Title: Methanococcus maripaludis rpl24, Large ribosomal subunit protein uL24 [Q6LXE2]

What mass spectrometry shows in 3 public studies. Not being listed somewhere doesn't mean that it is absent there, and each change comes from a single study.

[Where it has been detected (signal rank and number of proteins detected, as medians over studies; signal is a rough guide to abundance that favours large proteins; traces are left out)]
  cultured cells (Methanococcus maripaludis with Desulfovibrio vulgaris)	rank 200 of 3000 (1 study)
  cultured cells	rank 260 of 730 (3 studies, 59 to 300)

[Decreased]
  HR2 coculture sample 300 vs ancestral coculture [syntrophic coculture of Methanococcus maripaludis and Desulfovibrio vulgaris]: 1.6x (n=5)
  HR2 coculture sample 1000 vs ancestral coculture [syntrophic coculture of Methanococcus maripaludis and Desulfovibrio vulgaris]: 3.2x (n=5)